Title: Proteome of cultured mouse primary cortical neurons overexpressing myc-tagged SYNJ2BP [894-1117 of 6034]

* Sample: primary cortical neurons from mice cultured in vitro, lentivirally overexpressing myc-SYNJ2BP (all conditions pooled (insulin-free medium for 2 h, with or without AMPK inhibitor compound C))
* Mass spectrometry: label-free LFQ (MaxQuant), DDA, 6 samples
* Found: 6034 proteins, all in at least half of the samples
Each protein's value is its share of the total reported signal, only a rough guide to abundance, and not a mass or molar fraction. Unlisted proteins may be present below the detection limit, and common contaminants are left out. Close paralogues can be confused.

894. Pea15 Astrocytic phosphoprotein PEA-15  0.023%
895. Mapre2 Microtubule-associated protein RP/EB family member 2  0.023%
896. Cpe Carboxypeptidase E  0.023%
897. Ptpn11 Tyrosine-protein phosphatase non-receptor type 11  0.023%
898. Eif2s3x Eukaryotic translation initiation factor 2 subunit 3, X-linked  0.023%
899. Nln Neurolysin, mitochondrial  0.023%
900. Map6 Microtubule-associated protein 6  0.023%
901. Tagln3 Transgelin-3  0.023%
902. Snrpc U1 small nuclear ribonucleoprotein C  0.023%
903. Psmd3 26S proteasome non-ATPase regulatory subunit 3  0.023%
904. Hdac2 Histone deacetylase 2  0.023%
905. Nucb1 Nucleobindin-1  0.023%
906. Psmc6 26S proteasome regulatory subunit 10B  0.023%
907. Cyb5a Cytochrome b5  0.023%
908. Rps29 Small ribosomal subunit protein uS14  0.023%
909. Txndc5 Thioredoxin domain-containing protein 5  0.023%
910. Acaa2 3-ketoacyl-CoA thiolase, mitochondrial  0.023%
911. Git2 ARF GTPase-activating protein GIT2  0.023%
912. Napb Beta-soluble NSF attachment protein  0.023%
913. Scp2 Sterol carrier protein 2  0.023%
914. Tomm5 Mitochondrial import receptor subunit TOM5 homolog  0.023%
915. Csde1 Cold shock domain-containing protein E1  0.023%
916. Acsl4 Long-chain-fatty-acid--CoA ligase 4  0.023%
917. Ttyh3 Protein tweety homolog 3  0.023%
918. Sv2a Synaptic vesicle glycoprotein 2A  0.023%
919. Dhx15 ATP-dependent RNA helicase DHX15  0.023%
920. Grpel1 GrpE protein homolog 1, mitochondrial  0.023%
921. Dpy30 Protein dpy-30 homolog  0.023%
922. Timm50 Mitochondrial import inner membrane translocase subunit TIM50  0.023%
923. Fads2 Acyl-CoA 6-desaturase  0.023%
924. Tut7 Terminal uridylyltransferase 7  0.023%
925. Camk2g Calcium/calmodulin-dependent protein kinase type II subunit gamma  0.023%
926. Prpf8 Pre-mRNA-processing-splicing factor 8  0.023%
927. Anp32e Acidic leucine-rich nuclear phosphoprotein 32 family member E  0.023%
928. Ndrg1 Protein NDRG1  0.023%
929. Cadm1 Cell adhesion molecule 1  0.023%
930. Ykt6 Synaptobrevin homolog YKT6  0.023%
931. Slc7a5 Large neutral amino acids transporter small subunit 1  0.023%
932. Son Protein SON  0.023%
933. Qki KH domain-containing RNA-binding protein QKI  0.022%
934. Rcn2 Reticulocalbin-2  0.022%
935. Pc Pyruvate carboxylase, mitochondrial  0.022%
936. Atp6ap2 Renin receptor  0.022%
937. Tomm7 Mitochondrial import receptor subunit TOM7 homolog  0.022%
938. Dag1 Dystroglycan 1  0.022%
939. Ubqln2 Ubiquilin-2  0.022%
940. Chchd2 Coiled-coil-helix-coiled-coil-helix domain-containing protein 2  0.022%
941. Wars1 Tryptophan--tRNA ligase, cytoplasmic  0.022%
942. Ap3b2 AP-3 complex subunit beta-2  0.022%
943. Kgd4 Alpha-ketoglutarate dehydrogenase component 4  0.022%
944. Pfdn6 Prefoldin subunit 6  0.022%
945. Gmfb Glia maturation factor beta  0.022%
946. Strap Serine-threonine kinase receptor-associated protein  0.022%
947. Clpp ATP-dependent Clp protease proteolytic subunit, mitochondrial  0.022%
948. Hadhb Trifunctional enzyme subunit beta, mitochondrial  0.022%
949. Hmga1 High mobility group protein HMG-I/HMG-Y  0.022%
950. Src Proto-oncogene tyrosine-protein kinase Src  0.022%
951. Calb2 Calretinin  0.022%
952. Vps29 Vacuolar protein sorting-associated protein 29  0.022%
953. Edf1 Endothelial differentiation-related factor 1  0.022%
954. Sf3b2 Splicing factor 3B subunit 2  0.022%
955. Hnrnpll Heterogeneous nuclear ribonucleoprotein L-like  0.022%
956. Mtx2 Metaxin-2  0.022%
957. Glrx3 Glutaredoxin-3  0.022%
958. Armc10 Armadillo repeat-containing protein 10  0.022%
959. Kars1 Lysine--tRNA ligase  0.022%
960. D430041D05Rik RIKEN cDNA D430041D05 gene  0.022%
961. Ntm Neurotrimin  0.022%
962. Msmo1 Methylsterol monooxygenase 1  0.022%
963. Cyp51a1 Lanosterol 14-alpha demethylase  0.022%
964. Cpsf6 Cleavage and polyadenylation specificity factor subunit 6  0.022%
965. Dnm1 Dynamin-1  0.022%
966. Cadm3 Cell adhesion molecule 3  0.022%
967. Gorasp2 Golgi reassembly-stacking protein 2  0.022%
968. Ube2l3 Ubiquitin-conjugating enzyme E2 L3  0.022%
969. Psmd7 26S proteasome non-ATPase regulatory subunit 7  0.022%
970. Eif4h Eukaryotic translation initiation factor 4H  0.022%
971. Pabpn1 Polyadenylate-binding protein 2  0.022%
972. Letm1 Mitochondrial proton/calcium exchanger protein  0.022%
973. Pitpna Phosphatidylinositol transfer protein alpha isoform  0.022%
974. G3bp1 Ras GTPase-activating protein-binding protein 1  0.022%
975. Ivd Isovaleryl-CoA dehydrogenase, mitochondrial  0.022%
976. Acin1 Apoptotic chromatin condensation inducer in the nucleus  0.022%
977. Pgls 6-phosphogluconolactonase  0.022%
978. Psmd14 26S proteasome non-ATPase regulatory subunit 14  0.022%
979. Mrrf Ribosome-recycling factor, mitochondrial  0.022%
980. Gdap1l1 Ganglioside-induced differentiation-associated protein 1-like 1  0.021%
981. Dpysl4 Dihydropyrimidinase-related protein 4  0.021%
982. Btf3 Transcription factor BTF3  0.021%
983. Dcakd Dephospho-CoA kinase domain-containing protein  0.021%
984. Got1 Aspartate aminotransferase, cytoplasmic  0.021%
985. Psmb3 Proteasome subunit beta type-3  0.021%
986. Rap2a Ras-related protein Rap-2a  0.021%
987. Psmd8 26S proteasome non-ATPase regulatory subunit 8  0.021%
988. Tmod2 Tropomodulin-2  0.021%
989. Ndufb5 NADH dehydrogenase [ubiquinone] 1 beta subcomplex subunit 5, mitochondrial  0.021%
990. Abcd3 ATP-binding cassette sub-family D member 3  0.021%
991. Nudt21 Cleavage and polyadenylation specificity factor subunit 5  0.021%
992. Lrpap1 Alpha-2-macroglobulin receptor-associated protein  0.021%
993. Hpcal1 Hippocalcin-like protein 1  0.021%
994. Ipo7 Importin-7  0.021%
995. Mthfd1 C-1-tetrahydrofolate synthase, cytoplasmic  0.021%
996. Snrpf Small nuclear ribonucleoprotein F  0.021%
997. Oga Protein O-GlcNAcase  0.021%
998. Lin7c Protein lin-7 homolog C  0.021%
999. Dnpep Aspartyl aminopeptidase  0.021%
1000. Alcam CD166 antigen  0.021%
1001. Bri3bp BRI3-binding protein  0.021%
1002. Sf3a1 Splicing factor 3A subunit 1  0.021%
1003. Dab1 Disabled homolog 1  0.021%
1004. Smarcc2 SWI/SNF complex subunit SMARCC2  0.021%
1005. Prep Prolyl endopeptidase  0.021%
1006. Snx12 Sorting nexin-12  0.021%
1007. Napa Alpha-soluble NSF attachment protein  0.021%
1008. Huwe1 E3 ubiquitin-protein ligase HUWE1  0.021%
1009. Arfgef1 Brefeldin A-inhibited guanine nucleotide-exchange protein 1  0.021%
1010. Hmox2 Heme oxygenase 2  0.021%
1011. Naxd ATP-dependent (S)-NAD(P)H-hydrate dehydratase  0.021%
1012. Fkbp8 Peptidyl-prolyl cis-trans isomerase FKBP8  0.021%
1013. Timm22 Mitochondrial import inner membrane translocase subunit Tim22  0.021%
1014. Atat1 Alpha-tubulin N-acetyltransferase 1  0.021%
1015. Rtcb RNA-splicing ligase RtcB homolog  0.021%
1016. Trap1 Heat shock protein 75 kDa, mitochondrial  0.021%
1017. Ssr4 Translocon-associated protein subunit delta  0.021%
1018. Cnpy2 Protein canopy homolog 2  0.021%
1019. Eif5 Eukaryotic translation initiation factor 5  0.02%
1020. Hsbp1 Heat shock factor-binding protein 1  0.02%
1021. Elavl2 ELAV-like protein 2  0.02%
1022. Asns Asparagine synthetase [glutamine-hydrolyzing]  0.02%
1023. Rpl39 Large ribosomal subunit protein eL39  0.02%, seen in 4 of 6
1024. Ptprz1 Receptor-type tyrosine-protein phosphatase zeta  0.02%
1025. Psmc4 26S proteasome regulatory subunit 6B  0.02%
1026. Fkrp Ribitol 5-phosphate transferase FKRP  0.02%
1027. Sh3gl1 Endophilin-A2  0.02%
1028. Ndufaf5 Arginine-hydroxylase NDUFAF5, mitochondrial  0.02%
1029. Trim2 Tripartite motif-containing protein 2  0.02%
1030. Cyria CYFIP-related Rac1 interactor A  0.02%
1031. Tomm20 Mitochondrial import receptor subunit TOM20 homolog  0.02%
1032. Bzw1 eIF5-mimic protein 2  0.02%
1033. Ewsr1 RNA-binding protein EWS  0.02%
1034. Ak2 Adenylate kinase 2, mitochondrial  0.02%
1035. Nolc1 Nucleolar and coiled-body phosphoprotein 1  0.02%
1036. Ezr Ezrin  0.02%
1037. Phyhipl Phytanoyl-CoA hydroxylase-interacting protein-like  0.02%
1038. Septin6 Septin-6  0.02%
1039. Mtnd5 NADH-ubiquinone oxidoreductase chain 5  0.02%
1040. Kif5b Kinesin-1 heavy chain  0.02%
1041. Sez6l2 Seizure 6-like protein 2  0.02%
1042. Ndufs8 NADH dehydrogenase [ubiquinone] iron-sulfur protein 8, mitochondrial  0.02%
1043. Ndufb4 NADH dehydrogenase [ubiquinone] 1 beta subcomplex subunit 4  0.02%
1044. Reep1 Receptor expression-enhancing protein 1  0.02%
1045. Fubp1 Far upstream element-binding protein 1  0.02%
1046. Bzw2 eIF5-mimic protein 1  0.02%
1047. Ahsa1 Activator of 90 kDa heat shock protein ATPase homolog 1  0.02%
1048. Gng4 Guanine nucleotide-binding protein G(I)/G(S)/G(O) subunit gamma-4  0.02%
1049. Atp6v1d V-type proton ATPase subunit D  0.02%
1050. Timm10 Mitochondrial import inner membrane translocase subunit Tim10  0.02%
1051. Glod4 Glyoxalase domain-containing protein 4  0.02%
1052. Vta1 Vacuolar protein sorting-associated protein VTA1 homolog  0.02%
1053. Lonp1 Lon protease homolog, mitochondrial  0.02%
1054. Gm2a Ganglioside GM2 activator  0.02%
1055. Bsg Basigin  0.02%
1056. Spcs2 Signal peptidase complex subunit 2  0.02%
1057. Map4k4 Mitogen-activated protein kinase kinase kinase kinase 4  0.02%
1058. Psmd12 26S proteasome non-ATPase regulatory subunit 12  0.02%
1059. Glg1 Golgi apparatus protein 1  0.02%
1060. Mtdh Protein LYRIC  0.02%
1061. Ostc Oligosaccharyltransferase complex subunit OSTC  0.02%
1062. Micos13 MICOS complex subunit MIC13  0.02%
1063. Dhrs1 Dehydrogenase/reductase SDR family member 1  0.02%
1064. Rcc1 Regulator of chromosome condensation  0.02%
1065. Srsf4 Serine/arginine-rich splicing factor 4  0.02%
1066. Yars Tyrosine--tRNA ligase  0.02%
1067. Lrp1 Prolow-density lipoprotein receptor-related protein 1  0.02%
1068. Arhgap1 Rho GTPase-activating protein 1  0.02%
1069. Srrm2 Serine/arginine repetitive matrix protein 2  0.02%
1070. Rbmx RNA-binding motif protein, X chromosome  0.02%
1071. Pdhx Pyruvate dehydrogenase protein X component, mitochondrial  0.02%
1072. Mapk1 Mitogen-activated protein kinase 1  0.02%
1073. Xpo1 Exportin-1  0.02%
1074. Rheb GTP-binding protein Rheb  0.02%
1075. Coro1b Coronin-1B  0.02%
1076. Nipsnap2 Protein NipSnap homolog 2  0.02%
1077. Dnajc5 DnaJ homolog subfamily C member 5  0.02%
1078. Vbp1 Prefoldin subunit 3  0.02%
1079. Cdh2 Cadherin-2  0.02%
1080. Stt3a Dolichyl-diphosphooligosaccharide--protein glycosyltransferase subunit STT3A  0.02%
1081. Copa Coatomer subunit alpha  0.019%
1082. Hdgfl2 Hepatoma-derived growth factor-related protein 2  0.019%
1083. Slc6a1 Sodium- and chloride-dependent GABA transporter 1  0.019%
1084. Atad1 Outer mitochondrial transmembrane helix translocase  0.019%
1085. Cracdl Capping protein inhibiting regulator of actin like  0.019%
1086. Sec13 Protein SEC13 homolog  0.019%
1087. Romo1 Reactive oxygen species modulator 1  0.019%
1088. Nsd1 Histone-lysine N-methyltransferase, H3 lysine-36 specific  0.019%
1089. Tp53bp1 TP53-binding protein 1  0.019%
1090. Uchl3/Uchl4 Ubiquitin carboxyl-terminal hydrolase isozyme L3  0.019%
1091. Ndufa6 NADH dehydrogenase [ubiquinone] 1 alpha subcomplex subunit 6  0.019%
1092. Snrpa1 U2 small nuclear ribonucleoprotein A'  0.019%
1093. Gstm1 Glutathione S-transferase Mu 1  0.019%
1094. Dbt Lipoamide acyltransferase component of branched-chain alpha-keto acid dehydrogenase complex, mitochondrial  0.019%
1095. Lss Lanosterol synthase  0.019%
1096. Pgrmc2 Membrane-associated progesterone receptor component 2  0.019%
1097. Cops2 COP9 signalosome complex subunit 2  0.019%
1098. Plgrkt Plasminogen receptor (KT)  0.019%
1099. Snx3 Sorting nexin-3  0.019%
1100. Clptm1 Putative lipid scramblase CLPTM1  0.019%
1101. Surf4 Surfeit locus protein 4  0.019%
1102. Ccar2 Cell cycle and apoptosis regulator protein 2  0.019%
1103. Plcb1 1-phosphatidylinositol 4,5-bisphosphate phosphodiesterase beta-1  0.019%
1104. Ndufb9 NADH dehydrogenase [ubiquinone] 1 beta subcomplex subunit 9  0.019%
1105. Ktn1 Kinectin  0.019%
1106. Eif4b Eukaryotic translation initiation factor 4B  0.019%
1107. Nckap1 Nck-associated protein 1  0.019%
1108. Sf3b1 Splicing factor 3B subunit 1  0.019%
1109. Vma21 Vacuolar ATPase assembly integral membrane protein Vma21  0.019%
1110. Nup210 Nuclear pore membrane glycoprotein 210  0.019%
1111. Tbca Tubulin-specific chaperone A  0.019%
1112. Slc6a11 Sodium- and chloride-dependent GABA transporter 3  0.019%
1113. Pfkm ATP-dependent 6-phosphofructokinase, muscle type  0.019%
1114. Gspt1 Eukaryotic peptide chain release factor GTP-binding subunit ERF3A  0.019%
1115. Prxl2a Peroxiredoxin-like 2A  0.019%
1116. Fbxl16 F-box/LRR-repeat protein 16  0.019%
1117. Uggt1 UDP-glucose:glycoprotein glucosyltransferase 1  0.019%